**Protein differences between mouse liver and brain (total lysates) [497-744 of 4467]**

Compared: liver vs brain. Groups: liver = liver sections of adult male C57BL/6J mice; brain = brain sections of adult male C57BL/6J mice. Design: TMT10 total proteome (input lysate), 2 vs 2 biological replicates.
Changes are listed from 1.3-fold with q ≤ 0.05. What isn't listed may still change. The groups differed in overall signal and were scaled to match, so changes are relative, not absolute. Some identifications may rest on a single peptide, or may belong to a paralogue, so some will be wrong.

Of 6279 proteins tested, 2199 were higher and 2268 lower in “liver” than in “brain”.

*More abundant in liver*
Gene,Protein name,Factor,Consistent replicates
Mocos,Molybdenum cofactor sulfurase,7.4-fold,2/2
Igha,Protein Igha,7.4-fold,2/2
Acsf2,"Medium-chain acyl-CoA ligase ACSF2, mitochondrial",7.3-fold,2/2
Ces1e,Carboxylic ester hydrolase,7.3-fold,2/2
Cyp27a1,"Sterol 26-hydroxylase, mitochondrial",7.3-fold,2/2
Slc2a2,"Solute carrier family 2, facilitated glucose transporter member 2",7.3-fold,2/2
Cth,Cystathionine gamma-lyase,7.3-fold,2/2
C8a,Complement component C8 alpha chain,7.3-fold,2/2
Kynu,Kynureninase,7.3-fold,2/2
Aldh1l1,Cytosolic 10-formyltetrahydrofolate dehydrogenase,7.2-fold,2/2
Acsl1,Long-chain-fatty-acid--CoA ligase 1,7.2-fold,2/2
Gpt,Alanine aminotransferase 1,7.2-fold,2/2
Pik3ap1,Phosphoinositide 3-kinase adapter protein 1,7.1-fold,2/2
Tmem38b,Trimeric intracellular cation channel type B,7.1-fold,2/2
Fcgr2b,Low affinity immunoglobulin gamma Fc region receptor II,7.1-fold,2/2
Nat2,Arylamine N-acetyltransferase 2,7.1-fold,2/2
Ugt3a2,UDP-glucuronosyltransferase 3A2,7.1-fold,2/2
Cyp8b1,7-alpha-hydroxycholest-4-en-3-one 12-alpha-hydroxylase,7.1-fold,2/2
Ces1g,Carboxylic ester hydrolase,7.1-fold,2/2
Slc22a1,Solute carrier family 22 member 1,7-fold,2/2
Fau,Ubiquitin-like FUBI-ribosomal protein eS30 fusion protein,7-fold,2/2
Echdc2,"Enoyl-CoA hydratase domain-containing protein 2, mitochondrial",7-fold,2/2
Pex11g,Peroxisomal membrane protein 11C,7-fold,2/2
Decr2,"2-4-dienoyl-Coenzyme A reductase 2, peroxisomal",7-fold,2/2
Acox1,Peroxisomal acyl-coenzyme A oxidase 1,7-fold,2/2
Glyat,Glycine N-acyltransferase,7-fold,2/2
Cyp4f14,Leukotriene-B4 omega-hydroxylase 3,6.9-fold,2/2
Prkdc,DNA-dependent protein kinase catalytic subunit,6.9-fold,2/2
Dtx3l,E3 ubiquitin-protein ligase DTX3L,6.9-fold,2/2
Dhcr24,Delta(24)-sterol reductase,6.9-fold,2/2
Erap1,Endoplasmic reticulum aminopeptidase 1,6.9-fold,2/2
Hsd11b1,11-beta-hydroxysteroid dehydrogenase 1,6.9-fold,2/2
Abcd3,ATP-binding cassette sub-family D member 3,6.9-fold,2/2
Ephx2,Bifunctional epoxide hydrolase 2,6.9-fold,2/2
Gchfr,GTP cyclohydrolase 1 feedback regulatory protein,6.9-fold,2/2
Rida,2-iminobutanoate/2-iminopropanoate deaminase,6.9-fold,2/2
Rmdn2,Regulator of microtubule dynamics protein 2,6.8-fold,2/2
Ifi204,Interferon-activable protein 204,6.8-fold,2/2
Psmb8,Proteasome subunit beta type-8,6.8-fold,2/2
Aass,"Alpha-aminoadipic semialdehyde synthase, mitochondrial",6.8-fold,2/2
Clec4f,C-type lectin domain family 4 member F,6.8-fold,2/2
Aldh3a2,Aldehyde dehydrogenase,6.7-fold,2/2
Abcc6,ATP-binding cassette sub-family C member 6,6.7-fold,2/2
Slc22a28,"Predicted gene, EG434674",6.7-fold,2/2
Lonp2,"Lon protease homolog 2, peroxisomal",6.7-fold,2/2
Phyh,"Phytanoyl-CoA dioxygenase, peroxisomal",6.6-fold,2/2
Rpl24,Large ribosomal subunit protein eL24,6.6-fold,2/2
Mcfd2,Multiple coagulation factor deficiency 2 isoform 1,6.6-fold,2/2
Gbe1,"1,4-alpha-glucan-branching enzyme",6.6-fold,2/2
Ehmt2,Histone-lysine N-methyltransferase EHMT2,6.6-fold,2/2
Ttc36,Tetratricopeptide repeat protein 36,6.6-fold,2/2
Aadat,"Kynurenine/alpha-aminoadipate aminotransferase, mitochondrial",6.6-fold,2/2
Ssr2,"Signal sequence receptor, beta, isoform CRA_b",6.5-fold,2/2
Elovl1,Elongation of very long chain fatty acids protein,6.5-fold,2/2
BC089597,Cis-retinol/3alpha hydroxysterol short-chain dehydrogenase-like protein,6.5-fold,2/2
Kyat1,Ccbl1 protein,6.5-fold,2/2
Aldh16a1,Aldehyde dehydrogenase family 16 member A1,6.5-fold,2/2
Prdm2,Protein Prdm2,6.5-fold,2/2
B2m,Beta-2-microglobulin,6.5-fold,2/2
Zfp37,Zinc finger protein 37,6.5-fold,2/2
Sfxn2,Sideroflexin,6.5-fold,2/2
Akr1c12,Aldo-keto reductase a,6.5-fold,2/2
Apob,Apolipoprotein B-100,6.4-fold,2/2
D3Z1N9,,6.4-fold,2/2
Abca6,ATP-binding cassette sub-family A member 6,6.4-fold,2/2
Adi1,Acireductone dioxygenase,6.4-fold,2/2
Sdr42e1,Short-chain dehydrogenase/reductase family 42E member 1,6.4-fold,2/2
Igtp,Immunity-related GTPase family M protein 3,6.3-fold,2/2
Bbox1,Gamma-butyrobetaine dioxygenase,6.3-fold,2/2
Aldh1a7,"Aldehyde dehydrogenase family 1, subfamily A7",6.3-fold,2/2
Fggy,FGGY carbohydrate kinase domain-containing protein,6.3-fold,2/2
Rdh9,Cis-retinol/androgen dehydrogenase type 3,6.3-fold,2/2
Adk,Adenosine kinase,6.3-fold,2/2
Acacb,Acetyl-CoA carboxylase 2,6.3-fold,2/2
Slc16a10,Monocarboxylate transporter 10,6.3-fold,2/2
Sult5a1,Sulfotransferase,6.3-fold,2/2
Cgn,Cingulin,6.2-fold,2/2
H6pd,GDH/6PGL endoplasmic bifunctional protein,6.2-fold,2/2
E9PW43,Protein Gm10320,6.2-fold,2/2
Mup20,Major urinary protein 20,6.2-fold,2/2
Cfap54,Cilia- and flagella-associated protein 54,6.2-fold,2/2
Hrg,Histidine-rich glycoprotein,6.2-fold,2/2
Gstm1,Glutathione S-transferase Mu 1,6.2-fold,2/2
Casp6,Caspase-6,6.1-fold,2/2
Acox2,Peroxisomal acyl-coenzyme A oxidase 2,6.1-fold,2/2
Cpox,"Oxygen-dependent coproporphyrinogen-III oxidase, mitochondrial",6.1-fold,2/2
Lamp2,Lysosome-associated membrane glycoprotein 2,6.1-fold,2/2
Stab2,Scavenger receptor FEEL-2a,6.1-fold,2/2
Derl2,Derlin,6.1-fold,2/2
Fcgrt,IgG receptor FcRn large subunit p51,6.1-fold,2/2
Psme1,Proteasome activator complex subunit 1,6.1-fold,2/2
Slco2b1,Solute carrier organic anion transporter family member,6.1-fold,2/2
Ifitm3,Interferon-induced transmembrane protein 3,6-fold,2/2
Fdps,Farnesyl pyrophosphate synthase,6-fold,2/2
Hoga1,"4-hydroxy-2-oxoglutarate aldolase, mitochondrial",6-fold,2/2
Wbscr27,Protein Wbscr27,6-fold,2/2
Fah,Fumarylacetoacetase,6-fold,2/2
Crot,Peroxisomal carnitine O-octanoyltransferase,6-fold,2/2
Rpl18,Large ribosomal subunit protein eL18,5.9-fold,2/2
Sec63,Translocation protein SEC63 homolog,5.9-fold,2/2
Pdia6,Protein disulfide-isomerase A6,5.9-fold,2/2
Aspdh,Aspartate dehydrogenase domain-containing protein,5.9-fold,2/2
St6gal1,"Beta-galactoside alpha-2,6-sialyltransferase 1",5.9-fold,2/2
Lsr,Lipolysis-stimulated lipoprotein receptor,5.8-fold,2/2
Dhcr7,7-dehydrocholesterol reductase,5.8-fold,2/2
Fgl1,Fibrinogen-like protein 1,5.8-fold,2/2
Echdc3,"Enoyl-CoA hydratase domain-containing protein 3, mitochondrial",5.8-fold,2/2
Hsd3b7,3 beta-hydroxysteroid dehydrogenase type 7,5.8-fold,2/2
Acat3,Acetyl-Coenzyme A acetyltransferase 3,5.8-fold,2/2
Slc29a1,Equilibrative nucleoside transporter 1,5.8-fold,2/2
Ctsz,Cathepsin Z,5.8-fold,2/2
Rpl32,Large ribosomal subunit protein eL32,5.8-fold,2/2
Stt3a,Dolichyl-diphosphooligosaccharide--protein glycosyltransferase subunit STT3A,5.8-fold,2/2
Irgm1,Immunity-related GTPase family M protein 1,5.8-fold,2/2
Dcxr,L-xylulose reductase,5.8-fold,2/2
Pctp,Phosphatidylcholine transfer protein,5.8-fold,2/2
Mrc1,Macrophage mannose receptor 1,5.8-fold,2/2
Micall1,MICAL-like protein 1,5.8-fold,2/2
Tor1aip2,Torsin-1A-interacting protein 2,5.7-fold,2/2
Ifi47,GTP-binding protein,5.7-fold,2/2
Slc25a20,Mitochondrial carnitine/acylcarnitine carrier protein,5.6-fold,2/2
A0A140T8M7,Protein Rpl23a-ps3,5.6-fold,2/2
Pcbd1,Pterin-4-alpha-carbinolamine dehydratase,5.6-fold,2/2
Mvp,Major vault protein,5.6-fold,2/2

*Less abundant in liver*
Symbol,Name,Factor,Consistent replicates
Pkm,Pyruvate kinase PKM,8.3-fold,2/2
Slc2a1,"Solute carrier family 2, facilitated glucose transporter member 1",8.3-fold,2/2
Tmod2,Tropomodulin-2,8.3-fold,2/2
Cspg5,Chondroitin sulfate proteoglycan 5,8.2-fold,2/2
Ctnna2,Catenin alpha-2,8.2-fold,2/2
Csrp1,Cysteine and glycine-rich protein 1,8.2-fold,2/2
Dnajc5,DnaJ homolog subfamily C member 5,8.2-fold,2/2
Ncs1,Neuronal calcium sensor 1,8.2-fold,2/2
Gnb1,Guanine nucleotide-binding protein G(I)/G(S)/G(T) subunit beta-1,8.2-fold,2/2
Atp6ap2,Renin receptor,8.2-fold,2/2
Grm5,Metabotropic glutamate receptor 5,8.1-fold,2/2
Polr3a,DNA-directed RNA polymerase subunit,8.1-fold,2/2
Slc39a6,Zinc transporter ZIP6,8.1-fold,2/2
Gabrb1,Gamma-aminobutyric acid receptor subunit beta-1,8.1-fold,2/2
Fam171b,Protein FAM171B,8.1-fold,2/2
Nrxn3,Neurexin-3,8.1-fold,2/2
Evi2a,Protein EVI2A,8.1-fold,2/2
Slc8a2,Sodium/calcium exchanger 2,8.1-fold,2/2
Gabbr1,Gamma-aminobutyric acid type B receptor subunit 1,8.1-fold,2/2
Nmd3,60S ribosomal export protein NMD3,8-fold,2/2
Cacng3,Voltage-dependent calcium channel gamma-3 subunit,8-fold,2/2
Ppp1r9b,Neurabin-2,8-fold,2/2
Cadm3,Cell adhesion molecule 3,8-fold,2/2
Abr,Active breakpoint cluster region-related protein,8-fold,2/2
Cacna2d2,Voltage-dependent calcium channel subunit alpha-2/delta-2,8-fold,2/2
Slc23a2,Solute carrier family 23 member 2,8-fold,2/2
Rims1,Regulating synaptic membrane exocytosis protein 1,8-fold,2/2
Atp6v1b2,"V-type proton ATPase subunit B, brain isoform",8-fold,2/2
Nck2,Cytoplasmic protein NCK2,8-fold,2/2
Slc4a4,Anion exchange protein,7.9-fold,2/2
Tnfaip8l3,Tumor necrosis factor alpha-induced protein 8-like protein 3,7.9-fold,2/2
Mog,Myelin-oligodendrocyte glycoprotein,7.9-fold,2/2
Slc1a6,Excitatory amino acid transporter 4,7.8-fold,2/2
Atp6v0a1,V-type proton ATPase subunit a,7.8-fold,2/2
Plcl1,Inactive phospholipase C-like protein 1,7.8-fold,2/2
Prrt3,Proline-rich transmembrane protein 3,7.8-fold,2/2
Sirt2,NAD-dependent protein deacetylase sirtuin-2,7.8-fold,2/2
Cacna2d1,Voltage-dependent calcium channel subunit alpha-2/delta-1,7.8-fold,2/2
Coro1a,Coronin-1A,7.8-fold,2/2
Cntfr,Ciliary neurotrophic factor receptor subunit alpha,7.7-fold,2/2
Pacsin1,Protein kinase C and casein kinase substrate in neurons protein 1,7.7-fold,2/2
Dnm3,Dynamin-3,7.7-fold,2/2
Pgm2l1,"Glucose 1,6-bisphosphate synthase",7.7-fold,2/2
Rasgrf2,Ras-specific guanine nucleotide-releasing factor 2,7.7-fold,2/2
Bin1,Myc box-dependent-interacting protein 1,7.7-fold,2/2
Mapre3,Microtubule-associated protein,7.7-fold,2/2
Chn1,Alpha2-chimerin,7.7-fold,2/2
Ncan,Neurocan core protein,7.6-fold,2/2
Cpt1c,Palmitoyl thioesterase CPT1C,7.6-fold,2/2
Pkn1,Serine/threonine-protein kinase N1,7.6-fold,2/2
Cbarp,Voltage-dependent calcium channel beta subunit-associated regulatory protein,7.6-fold,2/2
Trim3,Tripartite motif-containing protein 3,7.6-fold,2/2
Rufy3,Protein RUFY3,7.6-fold,2/2
Pacs1,Phosphofurin acidic cluster sorting protein 1,7.6-fold,2/2
Kcnc1,Voltage-gated potassium channel KCNC1,7.6-fold,2/2
Grid2,"Glutamate receptor ionotropic, delta-2",7.6-fold,2/2
Sez6l2,Seizure 6-like protein 2,7.5-fold,2/2
Cntnap2,Contactin-associated protein-like 2,7.5-fold,2/2
Cyrib,CYFIP-related Rac1 interactor B,7.5-fold,2/2
Anks1b,Ankyrin repeat and sterile alpha motif domain-containing protein 1B,7.5-fold,2/2
Ppm1e,Protein phosphatase 1E,7.5-fold,2/2
Snca,Alpha-synuclein,7.5-fold,2/2
Snap25,Synaptosomal-associated protein 25,7.4-fold,2/2
Mast1,Microtubule-associated serine/threonine-protein kinase 1,7.4-fold,2/2
Slc3a2,Amino acid transporter heavy chain SLC3A2,7.4-fold,2/2
Atpif1,"ATPase inhibitor, mitochondrial",7.4-fold,2/2
Marcks,Myristoylated alanine-rich C-kinase substrate,7.4-fold,2/2
Sv2b,Synaptic vesicle glycoprotein 2B,7.3-fold,2/2
Adcy2,Adenylate cyclase type 2,7.3-fold,2/2
Slc6a7,Sodium-dependent proline transporter,7.3-fold,2/2
Vcan,Versican core protein,7.3-fold,2/2
Mtcl3,Microtubule cross-linking factor 3,7.3-fold,2/2
Ccdc177,Coiled-coil domain-containing protein 177,7.3-fold,2/2
Nfasc,Neurofascin,7.3-fold,2/2
Clstn3,Calsyntenin-3,7.3-fold,2/2
Wdr7,WD repeat-containing protein 7,7.3-fold,2/2
Anln,Anillin,7.3-fold,2/2
Brinp1,BMP/retinoic acid-inducible neural-specific protein 1,7.3-fold,2/2
Dpysl3,Dihydropyrimidinase-related protein 3,7.3-fold,2/2
Palm,Paralemmin-1,7.3-fold,2/2
Traf3,TNF receptor-associated factor 3,7.3-fold,2/2
Ahcyl1,S-adenosylhomocysteine hydrolase-like protein 1,7.2-fold,2/2
Prkar1b,cAMP-dependent protein kinase type I-beta regulatory subunit,7.2-fold,2/2
Psd,PH and SEC7 domain-containing protein 1,7.2-fold,2/2
Rps6ka2,Ribosomal protein S6 kinase alpha-2,7.2-fold,2/2
Cep164,Centrosomal protein of 164 kDa,7.2-fold,2/2
Baiap3,BAI1-associated protein 3,7.2-fold,2/2
Grm2,Metabotropic glutamate receptor 2,7.2-fold,2/2
Fbxo2,F-box only protein 2,7.2-fold,2/2
Cyfip2,Cytoplasmic FMR1-interacting protein 2,7.2-fold,2/2
Sept7,Septin-7,7.2-fold,2/2
Camkv,CaM kinase-like vesicle-associated protein,7.2-fold,2/2
Gria2,Glutamate receptor 2,7.1-fold,2/2
Rtn3,Reticulon-3,7.1-fold,2/2
Hapln1,Hyaluronan and proteoglycan link protein 1,7.1-fold,2/2
Napg,Gamma-soluble NSF attachment protein,7.1-fold,2/2
Pfkm,"ATP-dependent 6-phosphofructokinase, muscle type",7.1-fold,2/2
Rimbp2,RIMS-binding protein 2,7.1-fold,2/2
Atp6v1d,V-type proton ATPase subunit D,7.1-fold,2/2
Cadm2,Cell adhesion molecule 2,7.1-fold,2/2
Coro2a,Coronin,7.1-fold,2/2
Rapgefl1,Rap guanine nucleotide exchange factor-like 1,7.1-fold,2/2
Cd200,OX-2 membrane glycoprotein,7.1-fold,2/2
Epha4,Ephrin type-A receptor 4,7.1-fold,2/2
Spire1,Protein spire homolog 1,7-fold,2/2
Lrrc7,Leucine-rich repeat-containing protein 7,7-fold,2/2
Cdh11,Cadherin-11,7-fold,2/2
Ppfia2,Liprin-alpha 2,6.9-fold,2/2
Adgrl3,Adhesion G protein-coupled receptor L3,6.9-fold,2/2
Nrcam,Neuronal cell adhesion molecule,6.9-fold,2/2
Grm3,Metabotropic glutamate receptor 3,6.9-fold,2/2
Fbxo41,F-box only protein 41,6.9-fold,2/2
Hapln4,Hyaluronan and proteoglycan link protein 4,6.8-fold,2/2
Slc14a1,Urea transporter 1,6.8-fold,2/2
Mdga2,MAM domain-containing glycosylphosphatidylinositol anchor protein 2,6.8-fold,2/2
Atp6v0d1,V-type proton ATPase subunit d 1,6.8-fold,2/2
Nebl,LIM zinc-binding domain-containing Nebulette,6.8-fold,2/2
Thy1,Thy-1 membrane glycoprotein,6.8-fold,2/2
Rab23,"RAB23, member RAS oncogene family, isoform CRA_a",6.8-fold,2/2
Sipa1l2,Signal-induced proliferation-associated 1-like protein 2,6.8-fold,2/2
Kcnip4,Kv channel-interacting protein 4,6.8-fold,2/2
Mark4,MAP/microtubule affinity-regulating kinase 4,6.8-fold,2/2
Lrrc8b,Volume-regulated anion channel subunit LRRC8B,6.8-fold,2/2
Plch2,"1-phosphatidylinositol 4,5-bisphosphate phosphodiesterase eta-2",6.8-fold,2/2